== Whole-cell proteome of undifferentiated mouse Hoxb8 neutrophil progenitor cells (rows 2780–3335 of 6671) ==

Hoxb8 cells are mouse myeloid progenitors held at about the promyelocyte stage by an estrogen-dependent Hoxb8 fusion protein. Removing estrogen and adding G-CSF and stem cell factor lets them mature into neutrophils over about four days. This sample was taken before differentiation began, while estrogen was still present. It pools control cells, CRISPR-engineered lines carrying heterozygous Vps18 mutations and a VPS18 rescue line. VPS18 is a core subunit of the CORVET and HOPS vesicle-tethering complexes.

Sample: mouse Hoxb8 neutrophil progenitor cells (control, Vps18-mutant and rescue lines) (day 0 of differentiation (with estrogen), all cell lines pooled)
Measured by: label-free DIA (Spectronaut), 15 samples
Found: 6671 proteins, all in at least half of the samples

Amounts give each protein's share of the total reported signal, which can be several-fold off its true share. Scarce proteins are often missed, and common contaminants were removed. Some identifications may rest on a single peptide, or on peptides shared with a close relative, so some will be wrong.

Gene	Protein id	Amount (ppm)	Seen in
Hagh	Q99KB8	40	15/15
Orc3	Q9JK30	40	15/15
Tnfsf13	Q9D777	40	15/15
Rbm15	Q0VBL3	40	15/15
Rif1	Q6PR54	40	15/15
Ercc2	O08811	40	15/15
Rap2c	Q8BU31	40	15/15
Mcl1	P97287	40	15/15
Ppp1r21	Q3TDD9	40	15/15
Stx7	O70439	40	15/15
Ppp1r9b	Q6R891	40	15/15
Mrpl57	Q9CQF8	40	15/15
Nedd8	P29595	40	15/15
Ppp4r2	Q0VGB7	40	15/15
Polr2g	P62488	40	15/15
Kif4	P33174	40	15/15
Eif3m	Q99JX4	40	15/15
Arhgap4	B1AUX5	40	15/15
Gins1	Q9CZ15	40	15/15
Rassf4	Q8CB96	40	15/15
Nqo1	Q64669	39	15/15
Ctcf	Q61164	39	15/15
Ubac2	Q8R1K1	39	15/15
Mtnd1	P03888	39	15/15
Wdr74	Q8VCG3	39	15/15
Kntc1	Q8C3Y4	39	15/15
Adnp	Q9Z103	39	15/15
Snx17	Q8BVL3	39	15/15
Ppp4r3b	Q922R5	39	15/15
Diablo	Q9JIQ3	39	15/15
Pafah2	Q8VDG7	39	15/15
Arfgef1	G3X9K3	39	15/15
Cux1	P53564	39	15/15
Def6	A0A0R4IZX1	39	15/15
Pspc1	Q8R326	39	15/15
Pdcl	Q9DBX2	39	15/15
Ltn1	Q6A009	39	15/15
Slc28a2	O88627	39	15/15
Ndufaf1	Q9CWX2	39	15/15
Sh2b1	Q91ZM2	39	15/15
Mrpl20	Q9CQL4	39	15/15
Gigyf2	Q6Y7W8	39	15/15
P2rx3	Q3UR32	39	15/15
Nudcd1	Q6PIP5	39	15/15
Aurka	P97477	39	15/15
Scrn2	Q8VCA8	39	15/15
Polr2d	Q9D7M8	39	15/15
Tmem176b	Q9R1Q6	39	15/15
Casp7	P97864	39	15/15
Cd14	P10810	39	15/15
Nae1	Q8VBW6	39	15/15
Swi5	Q8K3D3	39	15/15
Vma21	Q78T54	39	15/15
Ankrd13a	Q80UP5	39	15/15
Ubr7	Q8BU04	39	15/15
Mrpl28	Q9D1B9	39	15/15
Sbno1	B2RRI2	39	15/15
Efl1	Q8C0D5	39	15/15
Cmtr1	Q9DBC3	39	15/15
Tpcn1	Q9EQJ0	39	15/15
Apoo	Q9DCZ4	39	15/15
Larp4	Q8BWW4	39	15/15
Mccc1	Q99MR8	38	15/15
Pfkm	P47857	38	15/15
Rab18	P35293	38	15/15
Epb41	P48193	38	15/15
Tsnax	Q9QZE7	38	15/15
Rbm42	Q91V81	38	15/15
C4b	P01029	38	15/15
Fanci	Q8K368	38	15/15
Gbf1	Q6DFZ1	38	15/15
Ints4	Q8CIM8	38	15/15
Klhdc4	G3UZ63	38	15/15
Cyp20a1	Q8BKE6	38	15/15
Psmg3	Q9CZH3	38	15/15
Ubfd1	Q78JW9	38	15/15
Ppp1r14b	Q62084	38	15/15
Mfsd10	Q9D2V8	38	15/15
Ahcyl2	Q68FL4	38	15/15
Tmem109	Q3UBX0	38	15/15
Papss1	Q60967	38	15/15
Ei24	Q61070	38	15/15
Cpd	O89001	38	15/15
Elp5	Q99L85	38	15/15
Cyfip2	Q5SQX6	38	15/15
Cd81	P35762	38	15/15
Xrcc1	Q60596	38	15/15
Sco2	Q8VCL2	38	15/15
Dolpp1	Q9JMF7	38	15/15
Elac2	Q80Y81	38	15/15
Sdcbp	O08992	38	15/15
Tonsl	Q6NZL6	38	15/15
Usp47	Q8BY87	38	15/15
Abitram	Q80ZQ9	38	15/15
Asl	Q91YI0	38	15/15
Mrps25	Q9D125	38	15/15
Dnajc9	Q91WN1	38	15/15
Gnpat	P98192	38	15/15
Rnf2	Q9CQJ4	38	15/15
Hscb	Q8K3A0	38	15/15
Rsbn1l	D3Z0K6	38	15/15
Ttyh3	Q6P5F7	38	15/15
Dnajc19	Q9CQV7	38	15/15
Ufl1	Q8CCJ3	37	15/15
Myo5a	Q99104	37	15/15
Tubgcp3	P58854	37	15/15
Pcnx3	Q8VI59	37	15/15
Ier3ip1	Q9CR20	37	14/15
Pgam5	Q8BX10	37	15/15
Vwa5a	Q99KC8	37	15/15
Clpb	Q60649	37	15/15
Aagab	Q8R2R3	37	15/15
Vmn1r54	Q9EPB8	37	15/15
Ramac	Q9CQY2	37	14/15
Gemin6	Q9CX53	37	15/15
Atp6ap2	Q9CYN9	37	15/15
Dlgap5	A0A0R4J0G7	37	15/15
Fbxo6	Q9QZN4	37	13/15
Mtmr2	Q9Z2D1	37	15/15
Dnaaf5	B9EJR8	37	15/15
Anapc2	Q8BZQ7	37	15/15
Cirbp	P60824	37	15/15
Dhodh	O35435	37	15/15
Polr2j	O08740	37	15/15
Pmf1	Q9CPV5	37	15/15
Cpa3	P15089	37	15/15
Smc6	Q924W5	37	15/15
Incenp	Q9WU62	37	15/15
Mrpl32	Q9DCI9	37	15/15
Larp4b	Q6A0A2	37	15/15
Fgfr1op2	Q9CRA9	37	15/15
Prmt3	Q922H1	37	15/15
Ndufaf4	Q9D1H6	37	15/15
Ten1	Q9D7K2	37	12/15
Nop14	Q8R3N1	37	15/15
Gpkow	Q56A08	37	15/15
Gsta1	P13745	37	15/15
Brd9	Q3UQU0	37	15/15
Mia2	E9PY90	37	15/15
Mlf2	Q99KX1	37	15/15
Ddrgk1	Q80WW9	37	15/15
Atp6v1g1	Q9CR51	37	15/15
Lrch4	Q921G6	37	15/15
Atad2	G3X963	37	15/15
Far2	Q7TNT2	37	15/15
Dimt1	Q9D0D4	37	15/15
Nup37	Q9CWU9	37	15/15
Eefsec	Q9JHW4	37	15/15
Scaf4	Q7TSH6	37	15/15
Pde12	Q3TIU4	37	15/15
Eps15	P42567	37	15/15
Tipin	Q91WA1	37	15/15
Ap1g2	O88512	37	15/15
Ube2q1	Q7TSS2	36	15/15
Usp4	P35123	36	15/15
Mrps30	Q9D0G0	36	15/15
Arl2	Q9D0J4	36	15/15
Ino80	Q6ZPV2	36	15/15
Snx20	A0A0R4J0D0	36	15/15
Gtpbp1	O08582	36	15/15
Ssna1	Q9JJ94	36	15/15
Sgo2a	Q7TSY8	36	15/15
Golt1b	Q9CR60	36	15/15
Psen1	P49769	36	15/15
Scaf8	Q6DID3	36	15/15
Abhd11	Q8K4F5	36	15/15
Odr4	Q4PJX1	36	15/15
Atp8b4	A2ANX3	36	15/15
Cryz	P47199	36	15/15
Pxk	Q8BX57	36	15/15
Mfsd1	Q9DC37	36	15/15
Agk	Q9ESW4	36	15/15
Tfeb	Q9R210	36	15/15
Yif1b	Q9CX30	36	15/15
Psd4	Q8BLR5	36	15/15
Sipa1	E9Q0Y4	36	15/15
Mrps26	Q80ZS3	36	15/15
Map2k5	Q9WVS7	36	15/15
Nudt2	P56380	36	15/15
Man2a2	Q8BRK9	36	15/15
Rps10	P63325	36	15/15
Pan3	Q640Q5	36	15/15
Nol10	Q5RJG1	36	15/15
Ptms	Q9D0J8	36	14/15
Mrps21	P58059	36	15/15
Ivns1abp	Q920Q8	36	15/15
Pola1	P33609	36	15/15
Gins2	Q9D600	36	15/15
Coa3	Q9D2R6	36	15/15
Thada	A8C756	36	15/15
Fcn2	O70497	36	15/15
Rpe	Q8VEE0	36	15/15
Cryl1	Q99KP3	36	15/15
Sppl2a	Q9JJF9	36	15/15
Hsdl1	Q8BTX9	36	15/15
Polr1e	Q8K202	36	15/15
Pdzd8	B9EJ80	36	15/15
Amdhd2	Q8JZV7	36	15/15
Ndufs7	Q9DC70	36	15/15
Eif4ebp2	P70445	36	15/15
Vps37a	Q8CHS8	36	15/15
Dna2	Q6ZQJ5	36	15/15
Ifngr1	P15261	36	15/15
Abhd12	Q99LR1	36	15/15
Nup43	P59235	36	15/15
Tmppe	D3Z286	36	15/15
Dnajb12	Q9QYI4	36	15/15
Gng2	P63213	35	15/15
Gatd1	Q8BFQ8	35	15/15
Poldip3	Q8BG81	35	15/15
Kif22	Q3V300	35	15/15
Gss	P51855	35	15/15
Cep350	E9Q309	35	15/15
Kif20a	P97329	35	15/15
Lin7c	O88952	35	15/15
Ehmt1	Q5DW34	35	15/15
Cip2a	Q8BWY9	35	15/15
Pop4	Q9CR08	35	15/15
Dck	P43346	35	15/15
Wdr3	Q8BHB4	35	15/15
Cc2d1b	Q8BRN9	35	15/15
Arl1	P61211	35	15/15
Myo1c	Q9WTI7	35	15/15
Hs1bp3	Q3TC93	35	15/15
Ttc1	Q91Z38	35	15/15
Supv3l1	Q80YD1	35	15/15
P4ha1	Q60715	35	15/15
Zmat2	Q9CPW7	35	15/15
Isy1	Q69ZQ2	35	15/15
Dera	Q91YP3	35	15/15
Clasp1	A0A087WNW8	35	15/15
Ptpre	P49446	35	15/15
Pom121	Q8K3Z9	35	15/15
Denr	Q9CQJ6	35	15/15
Ddx20	Q9JJY4	35	15/15
Rpf1	Q7TND5	35	15/15
Erg	P81270	35	15/15
Tut1	Q8R3F9	35	15/15
Mecr	Q9DCS3	35	15/15
Hmgcr	Q01237	35	15/15
Lyn	P25911	35	15/15
Mpdu1	Q9R0Q9	35	15/15
Emc10	Q3TAS6	35	15/15
Nub1	P54729	35	15/15
Znf512	Q69Z99	35	15/15
Snx9	Q91VH2	35	15/15
Ciao2a	Q9DCL2	35	15/15
Dctn1	O08788	35	15/15
Etfdh	Q921G7	35	15/15
Med29	Q9DB91	35	15/15
Inpp5b	Q8K337	35	15/15
Ppp4r1	Q8K2V1	35	15/15
Orc2	Q60862	35	15/15
Fam3c	Q91VU0	35	15/15
F10	O88947	35	14/15
Trmt1	Q3TX08	35	15/15
Ccnb1	P24860	35	15/15
Msi2	Q920Q6	35	15/15
Vps13c	Q8BX70	35	15/15
Tpp1	O89023	35	15/15
Rhot1	Q8BG51	35	15/15
Rsrc1	Q9DBU6	34	15/15
Hgsnat	Q3UDW8	34	15/15
Ttc27	Q8CD92	34	15/15
Zmiz1	Q6P1E1	34	15/15
Bicd2	Q921C5	34	15/15
Gsk3b	Q9WV60	34	15/15
Gclc	P97494	34	15/15
Pi4ka	E9Q3L2	34	15/15
Dcaf8	Q8N7N5	34	15/15
Ncdn	Q9Z0E0	34	15/15
Thoc5	Q8BKT7	34	15/15
Spag9	Q58A65	34	15/15
Dock11	A2AF47	34	15/15
Wbp2	P97765	34	15/15
Nup54	Q8BTS4	34	15/15
Agfg1	Q8K2K6	34	15/15
Hexim1	Q8R409	34	15/15
Q9D937	Q9D937	34	15/15
Rasa3	Q60790	34	15/15
Ahctf1	Q8CJF7	34	15/15
Hmmr	Q00547	34	15/15
Ldah	Q8BVA5	34	15/15
Asap2	Q7SIG6	34	15/15
Dtd1	Q9DD18	34	15/15
Vps13a	Q5H8C4	34	15/15
Lmf1	Q3U3R4	34	15/15
Cmss1	Q9CZT6	34	15/15
Rcor1	Q8CFE3	34	15/15
Samd1	D3YXK1	34	15/15
Pex16	Q91XC9	34	15/15
Pacs1	Q8K212	34	15/15
Mitd1	Q8VDV8	34	15/15
Ptgr3	Q8BGC4	34	15/15
Gps2	Q921N8	34	15/15
Scyl1	Q9EQC5	34	15/15
Stk11	Q9WTK7	34	15/15
Nenf	Q9CQ45	34	15/15
Dnajc17	Q91WT4	34	15/15
Ppp4c	P97470	34	15/15
Dbr1	Q923B1	34	15/15
Sec16a	E9QAT4	34	15/15
Usp8	Q80U87	34	15/15
Pdlim5	Q8CI51	34	15/15
Cdkn2aipnl	Q9D211	34	15/15
Araf	P04627	34	15/15
Strip1	Q8C079	34	15/15
Ube4b	Q9ES00	34	15/15
Prim2	P33610	34	15/15
Pigk	Q9CXY9	34	15/15
Dnttip2	Q8R2M2	34	15/15
Ndufaf2	Q59J78	34	15/15
Chd1	P40201	34	15/15
Herc4	Q6PAV2	34	15/15
Clp1	Q99LI9	34	15/15
Cnot9	Q9JKY0	34	15/15
Ndufa12	Q7TMF3	34	15/15
Sumf2	Q8BPG6	34	15/15
Anks1a	P59672	34	15/15
Atp6ap1	Q9R1Q9	34	15/15
Rrp15	Q9CYX7	34	15/15
Mrps11	Q9DCA2	34	15/15
Ipo11	Q8K2V6	33	15/15
Rbm5	Q91YE7	33	15/15
Cdk2ap1	O35207	33	15/15
Fkbp15	Q6P9Q6	33	15/15
Cdkn2aip	Q8BI72	33	15/15
Ints10	Q8K2A7	33	15/15
Acap1	Q8K2H4	33	15/15
Hspa13	Q8BM72	33	15/15
Chil3	O35744	33	15/15
Srek1	Q8BZX4	33	15/15
B3galt6	Q91Z92	33	15/15
Cebpa	P53566	33	15/15
Itpk1	Q8BYN3	33	15/15
Gnl1	P36916	33	15/15
Ube2g1	P62254	33	15/15
Srgn	P13609	33	14/15
Cnot2	Q8C5L3	33	15/15
Gpsm1	Q6IR34	33	15/15
Irgm1	Q60766	33	15/15
Ints14	Q8R3P6	33	15/15
Zc3h11a	Q6NZF1	33	15/15
Hmbs	P22907	33	15/15
Aldh3a2	P47740	33	15/15
Ints6	Q6PCM2	33	15/15
Fam210a	Q8BGY7	33	15/15
Dido1	Q8C9B9	33	15/15
Chtf18	Q8BIW9	33	15/15
Ano10	Q8BH79	33	15/15
Mafg	O54790	33	15/15
Znf219	Q6IQX8	33	15/15
Rpap1	Q80TE0	33	15/15
Rbpms	Q9WVB0	33	15/15
Armc8	G3X920	33	15/15
Stx12	Q9ER00	33	15/15
Lbp	Q61805	33	15/15
Rabl6	Q5U3K5	33	15/15
Cox15	Q8BJ03	33	15/15
Mcee	Q9D1I5	33	15/15
Vcpip1	Q8CDG3	33	15/15
Mrpl49	Q9CQ40	33	15/15
Dcun1d1	Q9QZ73	33	15/15
Rnf40	Q3U319	33	15/15
Ahsa2	Q8N9S3	32	15/15
Anapc16	Q9CPV2	32	15/15
Uqcc6	Q8BTC1	32	14/15
Ccdc22	Q9JIG7	32	15/15
Prkag1	O54950	32	15/15
Fto	Q8BGW1	32	15/15
Ppp4r3a	Q6P2K6	32	15/15
Znf830	Q8R1N0	32	15/15
Arid3a	Q62431	32	15/15
Smarcd1	Q61466	32	15/15
Srsf9	Q9D0B0	32	15/15
Abr	Q5SSL4	32	15/15
Psme4	Q5SSW2	32	15/15
Reep3	Q99KK1	32	15/15
Ifi47	Q61635	32	15/15
Mpc2	Q9D023	32	15/15
Mrpl55	Q9CZ83	32	15/15
Ehbp1l1	E9QP49	32	15/15
Hmbox1	Q8BJA3	32	15/15
Nhlrc2	Q8BZW8	32	15/15
Dhx29	Q6PGC1	32	15/15
Lancl1	O89112	32	15/15
Rfc5	Q9D0F6	32	15/15
Fgf14	P70379	32	14/15
Apool	Q78IK4	32	15/15
Chmp6	P0C0A3	32	15/15
Cdc45	Q9Z1X9	32	15/15
Otud6b	Q8K2H2	32	15/15
Nsun5	Q8K4F6	32	15/15
Hbs1l	Q69ZS7	32	15/15
Unc13d	B2RUP2	32	15/15
Nle1	Q8VEJ4	32	15/15
Mrpl48	A0A140LHT6	32	15/15
Tacc3	Q9JJ11	32	15/15
Rad18	Q9QXK2	32	15/15
Msmo1	Q9CRA4	32	15/15
Ensa	P60840	32	15/15
Ankrd44	B2RXR6	32	15/15
Ppwd1	Q8CEC6	32	15/15
Gm56451	A0A338P6I9	32	15/15
Erg28	Q9ERY9	32	15/15
Kpna6	O35345	32	14/15
Vps36	Q91XD6	32	15/15
Rabepk	Q8VCH5	32	15/15
Stfa1	P35175	32	15/15
Gak	Q99KY4	32	15/15
Shoc2	O88520	31	15/15
Mtg1	Q8R2R6	31	15/15
Nkrf	Q8BY02	31	15/15
Rangrf	Q9JIB0	31	15/15
Gmds	Q8K0C9	31	15/15
Spg21	Q9CQC8	31	15/15
Gbe1	Q9D6Y9	31	15/15
Gng5	Q80SZ7	31	15/15
Pex19	Q8VCI5	31	15/15
Pak1ip1	Q9DCE5	31	15/15
Col1a1	P11087	31	15/15
Med17	Q8VCD5	31	15/15
Htra2	Q9JIY5	31	15/15
Airim	Q499E6	31	15/15
Nrm	Q8VC65	31	15/15
Nubp2	Q9R061	31	15/15
Tyw1	Q8BJM7	31	15/15
Gne	Q91WG8	31	15/15
Trappc11	B2RXC1	31	15/15
Cyb5r1	Q9DB73	31	15/15
Trim25	Q61510	31	15/15
Fryl	F8VQ05	31	15/15
Cebpb	P28033	31	15/15
Fbxo22	Q78JE5	31	15/15
Skic3	F8VPK0	31	15/15
Nlrp10	Q8CCN1	31	15/15
Prl7c1	Q9CRB5	31	15/15
Bhmt	O35490	31	13/15
Csnk1a1	Q8BK63	31	15/15
Polr3c	Q9D483	31	15/15
Mipep	A6H611	31	15/15
Irak4	Q8R4K2	31	15/15
Echdc1	Q9D9V3	31	15/15
Dnajc5	P60904	31	15/15
Smyd5	Q3TYX3	31	15/15
Eml3	Q8VC03	31	15/15
Cbl	P22682	31	15/15
Rars2	Q3U186	31	15/15
Nlrx1	Q3TL44	31	15/15
Fbxo7	Q3U7U3	31	15/15
Scfd2	Q8BTY8	31	15/15
Rbl1	Q64701	31	15/15
Tmem59	Q9QY73	31	15/15
Clasp2	Q8BRT1	31	15/15
Ncapg2	Q6DFV1	31	15/15
Rmdn3	Q3UJU9	31	15/15
Gdi1	P50396	31	15/15
Tfdp1	Q08639	31	15/15
Bcl2l11	O54918	31	15/15
Mettl1	Q9Z120	31	15/15
Prkab1	Q9R078	31	15/15
Fancd2	Q80V62	31	15/15
Cnot8	Q9D8X5	31	15/15
Ccdc88b	Q4QRL3	31	15/15
Gen1	Q8BMI4	31	15/15
Slc25a20	Q9Z2Z6	31	15/15
Rps29	P62274	31	15/15
Wdr26	A0A494BB75	31	15/15
Cep55	Q8BT07	31	15/15
Cenpa	O35216	31	15/15
Pum1	Q80U78	31	15/15
Sfr1	Q8BP27	31	15/15
Cog1	Q9Z160	31	15/15
Ppp3r1	Q63810	30	15/15
Brd2	Q7JJ13	30	15/15
Tti1	Q91V83	30	15/15
Atp2b4	Q6Q477	30	15/15
Tfb1m	Q8JZM0	30	15/15
Tsen54	Q8C2A2	30	15/15
Atl2	Q6PA06	30	15/15
Trip10	Q8CJ53	30	15/15
Ctdspl2	Q8BG15	30	15/15
Stam	P70297	30	15/15
Tmem258	P61166	30	15/15
Cul5	Q9D5V5	30	15/15
Nt5dc1	Q8C5P5	30	15/15
Tpk1	Q9R0M5	30	15/15
Flot2	Q60634	30	15/15
Washc1	Q8VDD8	30	15/15
Rwdd1	Q9CQK7	30	15/15
Rbpms2	Q8VC52	30	15/15
Nrbp1	Q99J45	30	15/15
Pole3	Q9JKP7	30	15/15
Rsl24d1	Q99L28	30	15/15
Skic2	Q6NZR5	30	15/15
Wdr89	Q9D0R9	30	15/15
Gltp	Q9JL62	30	15/15
Lims1	Q99JW4	30	15/15
Arl6ip6	Q8BH07	30	15/15
Ogfod3	Q9D136	30	15/15
Taf5l	Q91WQ5	30	15/15
Runx2	Q08775	30	15/15
Polr1a	O35134	30	15/15
Elp4	Q9ER73	30	15/15
Elf4	Q9Z2U4	30	15/15
Heatr5b	Q8C547	30	15/15
Mettl3	Q8C3P7	30	15/15
Mrpl1	Q99N96	30	15/15
Pdxdc1	Q99K01	30	15/15
Tex264	E9Q137	30	15/15
Dpp9	Q8BVG4	30	15/15
Myl12a	D3YV37	30	14/15
Zc3hc1	Q80YV2	30	15/15
Wdr45	Q91VM3	30	15/15
Tnpo2	Q99LG2	30	15/15
Ube3c	Q80U95	30	15/15
Smad2	Q62432	30	15/15
Top3b	Q9Z321	30	15/15
Calcrl	Q9R1W5	30	15/15
Galnt3	P70419	30	15/15
Nceh1	Q8BLF1	30	15/15
Lancl2	Q9JJK2	30	15/15
Agpat3	Q9D517	30	13/15
Upf2	A2AT37	30	15/15
Esyt2	Q3TZZ7	29	15/15
Isoc1	Q91V64	29	15/15
Rbm34	Q8C5L7	29	15/15
Derpc	P0CG14	29	15/15
Cog2	Q921L5	29	15/15
Dcakd	Q8BHC4	29	15/15
Clcn7	O70496	29	15/15
Pten	O08586	29	15/15
Eif2b3	B1AUN2	29	15/15
Dbt	P53395	29	15/15
Strn3	Q9ERG2	29	15/15
Map4	P27546	29	15/15
Zmym2	Q9CU65	29	15/15
Ss18	Q62280	29	15/15
Mrps2	Q924T2	29	15/15
Rex1bd	Q9CYZ6	29	15/15
L2hgdh	Q91YP0	29	15/15
Gins3	Q9CY94	29	15/15
Nmt2	O70311	29	15/15
Zfand6	Q9DCH6	29	15/15
Arf6	P62331	29	15/15
Prmt7	Q922X9	29	15/15
Myd88	P22366	29	15/15
Tbcc	A0A0R4J0M1	29	15/15
Akap13	E9Q394	29	15/15
Ube2v2	Q9D2M8	29	14/15
Rasa1	E9PYG6	29	15/15
Skic8	Q9ERF3	29	15/15
Sik3	Q6P4S6	29	15/15
Klc1	E9Q7C9	29	15/15
Prodh	Q9WU79	29	15/15
Smg7	Q5RJH6	29	15/15